Caenorhabditis elegans CELE_M28.10 Flo11 domain-containing protein

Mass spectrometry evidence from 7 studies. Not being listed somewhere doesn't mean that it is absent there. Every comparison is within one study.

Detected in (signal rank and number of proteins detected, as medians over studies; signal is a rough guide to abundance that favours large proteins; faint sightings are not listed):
* intestine | no. 1300 of 2100 (1 study)
* whole animal | no. 3100 of 6000 (1 study)
* whole organism | no. 2800 of 4800 (2 studies, 2100 to 3500)

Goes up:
* UV-B (60 mJ/cm2, 6 h) vs mock treatment [whole L1 larvae of Caenorhabditis elegans (wild type N2)]: 3-fold (n=5)
* UV-B (60 mJ/cm2, 6 h) vs mock treatment [whole L1 larvae of Caenorhabditis elegans lin-52(n771) mutants]: 2-fold (n=5)
* day 5 vs day 1 of adulthood, wild type [whole adult C. elegans worms]: 3-fold (n=4)
* day 15 vs day 1 of adulthood, wild type [whole adult C. elegans worms]: 2.4-fold (n=4)
* daf-2(e1370) vs wild type, both at day 15 of adulthood [whole adult C. elegans worms]: 1.7-fold (n=4)
* adult day 12 vs adult day 2, both control RNAi [whole adult Caenorhabditis elegans worms fed E. coli HT115]: 2.2-fold (n=5)

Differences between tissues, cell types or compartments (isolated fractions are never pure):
* gonad vs intestine, single-worm tissue [Caenorhabditis elegans]: quantified only in intestine, 1 worm (n=6)